**Protein sof1 (sof1) in Schizosaccharomyces pombe**

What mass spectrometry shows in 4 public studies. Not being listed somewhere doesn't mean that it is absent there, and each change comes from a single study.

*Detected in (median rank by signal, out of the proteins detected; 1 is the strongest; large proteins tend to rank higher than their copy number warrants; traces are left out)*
• cultured cells; #1600 of 3000 (2 studies, 1500 to 1700)

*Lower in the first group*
• phosphate-free medium for 4 h vs before starvation, in Schizosaccharomyces pombe whole-cell lysates: 1.5×
• phosphate-free medium for 8 h vs before starvation, in Schizosaccharomyces pombe whole-cell lysates: 1.8×
• phosphate-free medium for 12 h vs before starvation, in Schizosaccharomyces pombe whole-cell lysates: 1.8×
• phosphate-free medium for 24 h vs before starvation, in Schizosaccharomyces pombe whole-cell lysates: 1.9×
• phosphate starvation for 12 h vs phosphate-replete medium, in culture medium of Schizosaccharomyces pombe cells grown in defined synthetic medium for 12 h: 2.4× (n=3)